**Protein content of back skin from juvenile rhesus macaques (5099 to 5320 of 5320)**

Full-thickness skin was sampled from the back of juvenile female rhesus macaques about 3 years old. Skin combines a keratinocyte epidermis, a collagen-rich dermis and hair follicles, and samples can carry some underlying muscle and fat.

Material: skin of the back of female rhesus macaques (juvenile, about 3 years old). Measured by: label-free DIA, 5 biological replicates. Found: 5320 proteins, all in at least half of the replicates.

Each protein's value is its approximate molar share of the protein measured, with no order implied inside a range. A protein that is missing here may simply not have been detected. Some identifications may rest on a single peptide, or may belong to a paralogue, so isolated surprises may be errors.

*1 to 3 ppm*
A0A1D5Q0B6
A0A1D5Q0S3 (Uncharacterized protein)
A0A1D5Q612
A0A1D5Q673
A0A1D5Q694
A0A1D5Q7I2
A0A1D5Q8Z9
A0A1D5Q9R9
A0A1D5QDD6
A0A1D5QLW6
A0A1D5QM06
A0A1D5QM85
A0A1D5QPQ1
A0A1D5QUE9
A0A1D5QWJ0
A0A1D5QXT5 (FUN14 domain-containing protein 2)
A0A1D5R721
A0A1D5R749
A0A1D5R887
A0A1D5RD58
A0A1D5RIV1
A0A1D5RJP1
A0A1D5RK61
A0A1D5RL85
ADAMTS5 (A disintegrin and metalloproteinase with thrombospondin motifs 5)
AHDC1 (AT-hook DNA binding motif containing 1)
AKAP9 (A-kinase anchoring protein 9)
ANKZF1 (tRNA endonuclease ANKZF1)
ARHGAP12 (Rho GTPase-activating protein 12)
ARHGAP25 (Rho GTPase activating protein 25)
ARHGEF11 (Rho guanine nucleotide exchange factor 11)
ARHGEF16 (Rho guanine nucleotide exchange factor 16)
ARHGEF18 (Rho guanine nucleotide exchange factor 18 isoform b)
ARIH2 (RBR-type E3 ubiquitin transferase)
ARMT1 (Sugar phosphate phosphatase)
ASCC1 (Activating signal cointegrator 1 complex subunit 1)
ATAD2B (ATPase family AAA domain containing 2B)
ATF7 (Cyclic AMP-dependent transcription factor ATF-7)
ATG9A (Autophagy-related protein 9)
ATL1 (Atlastin-1)
ATN1 (Atrophin 1)
B3GALT6 (Hexosyltransferase)
BIRC6 (Dual E2 ubiquitin-conjugating enzyme/E3 ubiquitin-protein ligase BIRC6)
BMP2K (non-specific serine/threonine protein kinase)
C19orf29 (Uncharacterized protein C19orf29)
CA4 (Carbonic anhydrase)
CAMP (Cathelicidin antimicrobial peptide)
CANT1 (Soluble calcium-activated nucleotidase 1)
CASKIN2 (CASK interacting protein 2)
CCDC126 (Coiled-coil domain containing 126)
CCDC61 (Coiled-coil domain-containing protein 61)
CD22 (Myelin-associated glycoprotein)
CDH3 (Cadherin 3)
CDKL3 (Cyclin-dependent kinase-like 3)
CPD (Carboxypeptidase D)
CUL4A (Cullin-4A)
DAXX (Death domain-associated protein 6)
DBH (Dopamine beta-hydroxylase)
DCAKD (Dephospho-CoA kinase domain-containing protein)
DCP1A (5'-(N(7)-methylguanosine 5'-triphospho)-[mRNA] hydrolase)
DHRS7B (Dehydrogenase/reductase SDR family member 7B)
DIDO1 (Death-inducer obliterator 1)
DLG3 (Disks large homolog 3 isoform b)
DNAJC1 (DnaJ homolog subfamily C member 1)
DOCK7 (Dedicator of cytokinesis 7)
DPP7 (Dipeptidyl peptidase 2)
DUSP22 (JNK pathway associated phosphatase)
EGK_03169 (Cadherin EGF LAG seven-pass G-type receptor 1)
EGK_06647 (Phosphatidylinositol 3,4,5-trisphosphate 5-phosphatase 2)
EGK_08298 (Protein NATD1)
EGK_10754 (DNA-directed RNA polymerase I subunit RPA34)
EGK_11446 (Myotubularin-related protein 14)
EGK_11784 (PDZ GRASP-type domain-containing protein)
EGK_14004 (DUF4097 domain-containing protein)
EGK_14782 (Ral guanine nucleotide dissociation stimulator-like 2)
EGK_15206 (Beta/gamma crystallin 'Greek key' domain-containing protein)
EGK_18301 (Protein PALS1)
EGK_19482 (Integrin alpha-8)
EGK_19744 (J domain-containing protein)
ENTPD5 (nucleoside diphosphate phosphatase)
EPB41L5 (Band 4.1-like protein 5)
EXOC6 (Exocyst complex component)
F6QKR4
F6RI41
F6TNZ1
F6W4Z5
F6W6B2 (Ig-like domain-containing protein)
F6Y5L8
F6YUM0
F7BUP3
F7EMJ2
F7FF32
F7GHU8
F7H6P7
F7HC82
FADD (FAS-associated death domain protein)
FAIM (Fas apoptotic inhibitory molecule 1)
FOXO6 (Forkhead box O6)
GAK (Cyclin-G-associated kinase)
GNE (Bifunctional UDP-N-acetylglucosamine 2-epimerase/N-acetylmannosamine kinase)
GRAP2 (Adapter protein GRID)
GSTT1 (glutathione transferase)
HABP4 (Hyaluronan binding protein 4)
HDAC3 (Histone deacetylase 3)
HEATR5B (HEAT repeat-containing protein 5B)
IDUA (Alpha-L-iduronidase)
IMP4 (IMP U3 small nucleolar ribonucleoprotein 4)
INIP (SOSS complex subunit C)
INTS11 (Integrator complex subunit 11)
INTS6 (Integrator complex subunit 6)
ITGAX (Integrin subunit alpha X)
KHDRBS3 (KH RNA binding domain containing, signal transduction associated 3)
KIAA0930 (KIAA0930)
KIF18A (Kinesin-like protein)
KIF21A (Kinesin-like protein KIF21A)
KMT2C (Histone-lysine N-methyltransferase 2C)
KRI1 (Protein KRI1 homolog)
KRIT1 (Krev interaction trapped protein 1)
LOC719690 (Unconventional myosin-IXb)
LONP2 (Lon protease homolog 2, peroxisomal)
MAN2A2 (Alpha-mannosidase)
MAP2K4 (Dual specificity mitogen-activated protein kinase kinase 4)
MARS2 (Methionine--tRNA ligase, mitochondrial)
MATN4 (Matrilin 4)
MED15 (Mediator of RNA polymerase II transcription subunit 15)
MEF2D (Myocyte enhancer factor 2D)
MMRN1 (Multimerin-1)
MORC2 (MORC family CW-type zinc finger 2)
MROH1 (Maestro heat like repeat family member 1)
MRPS21 (28S ribosomal protein S21, mitochondrial)
MRPS35 (28S ribosomal protein S35, mitochondrial isoform 1)
NAA40 (N-alpha-acetyltransferase 40)
NFYB (Nuclear transcription factor Y subunit beta)
NOS1 (Nitric oxide synthase 1)
NSA2 (Ribosome biogenesis protein NSA2 homolog)
OGFR (Opioid growth factor receptor)
OSBPL8 (Oxysterol-binding protein)
OSBPL9 (Oxysterol-binding protein)
PEX11B (Peroxisomal biosis factor 11 beta)
PIK3R2 (Phosphatidylinositol 3-kinase regulatory subunit beta)
PLCB4 (1-phosphatidylinositol 4,5-bisphosphate phosphodiesterase)
PLEKHG3 (Pleckstrin homology and RhoGEF domain containing G3)
POFUT2 (GDP-fucose protein O-fucosyltransferase 2)
PPBP (C-X-C motif chemokine)
PPP6R2 (Protein phosphatase 6 regulatory subunit 2)
PREPL (Prolyl endopeptidase)
PRIM2 (DNA primase large subunit)
PRKCH (Protein kinase C)
PTEN (Phosphatidylinositol 3,4,5-trisphosphate 3-phosphatase and dual-specificity protein phosphatase PTEN)
RAB3IL1 (RAB3A interacting protein like 1)
RABEP1 (Rab GTPase-binding effector protein 1)
RABGGTB (Geranylgeranyl transferase type II subunit beta)
RFC1 (Replication factor C subunit 1)
RNF149 (E3 ubiquitin-protein ligase RNF149)
RUNDC3A (RUN domain-containing protein 3A)
RWDD3 (RWD domain containing 3)
SCAP (Sterol regulatory element-binding protein cleavage-activating protein)
SDR39U1 (Epimerase family protein SDR39U1)
SERPINA7 (Alpha-1-antitrypsin)
SERPINE2 (Glia-derived nexin)
SH3PXD2A (SH3 and PX domain-containing protein 2B)
SHFL (Shiftless antiviral inhibitor of ribosomal frameshifting)
SIRT3 (Sirtuin 3)
SLC11A1 (protein-serine/threonine phosphatase)
SLC16A7 (Monocarboxylate transporter 2)
SLC25A51 (Mitochondrial carrier triple repeat protein 1)
SLC38A10 (Solute carrier family 38 member 10)
SMCHD1 (Structural maintenance of chromosomes flexible hinge domain-containing protein 1)
SYPL2 (Synaptophysin like 2)
TACO1 (Translational activator of cytochrome c oxidase 1)
TANC2 (Tetratricopeptide repeat, ankyrin repeat and coiled-coil containing 2)
TATDN3 (Putative deoxyribonuclease TATDN3 isoform 1)
TGS1 (Trimethylguanosine synthase)
TMEM223 (Transmembrane protein 223)
TMEM245 (Transmembrane protein 245)
TRPM4 (Transient receptor potential cation channel subfamily M member 4)
TRRAP (Transformation/transcription domain associated protein)
UBAC1 (UBA domain containing 1)
USP19 (Ubiquitin carboxyl-terminal hydrolase 19)
USP24 (Ubiquitin carboxyl-terminal hydrolase 24)
USP28 (Ubiquitin carboxyl-terminal hydrolase 28)
UTP20 (UTP20 small subunit processome component)
VPS8 (Vacuolar protein sorting-associated protein 8 homolog)
WDR48 (WD repeat-containing protein 48)
ZNF143 (Zinc finger protein 143)

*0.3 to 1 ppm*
A0A1D5Q0K6
A0A1D5Q581
A0A1D5QDB5
A0A1D5QG54
A0A1D5QJN5
A0A1D5QM01
ANKRD27 (Ankyrin repeat domain-containing protein 27)
AP4B1 (AP complex subunit beta)
ARHGEF9 (Rho guanine nucleotide exchange factor 9)
ATRX (Transcriptional regulator ATRX)
CHD7 (Chromodomain-helicase-DNA-binding protein 7)
DOCK2 (Dedicator of cytokinesis 2)
DPH5 (diphthine methyl ester synthase)
F6YZU8
F7AHN7
FAM107B (Family with sequence similarity 107 member B)
FARP2 (FERM, ARHGEF and pleckstrin domain-containing protein 2)
GTF2H2 (General transcription factor IIH subunit)
IREB2 (Iron-responsive element-binding protein 2)
KIAA0754 (Uncharacterized protein KIAA0754)
LRRC25 (Leucine rich repeat containing 25)
LRRC32 (Transforming growth factor beta activator LRRC32)
LYAR (Cell growth-regulating nucleolar protein)
MRFAP1 (MORF4 family-associated protein 1)
MX2 (Interferon-induced GTP-binding protein Mx2)
NKIRAS1 (NFKB inhibitor interacting Ras like 1)
NOL8 (Nucleolar protein 8)
PISD (Phosphatidylserine decarboxylase proenzyme, mitochondrial)
REP15 (RAB15 effector protein)
RIPK3 (Receptor-interacting serine/threonine-protein kinase 3)
RNGTT (mRNA-capping enzyme)
SIPA1L2 (Signal induced proliferation associated 1 like 2)
SPTA1 (Spectrin alpha chain, erythrocytic 1)
TOP2A (DNA topoisomerase 2)
YWHAG (14-3-3 protein gamma)

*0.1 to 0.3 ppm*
KIF1B (Kinesin-like protein KIF1B isoform alpha)
NR2F6 (Nuclear receptor subfamily 2 group F member 6)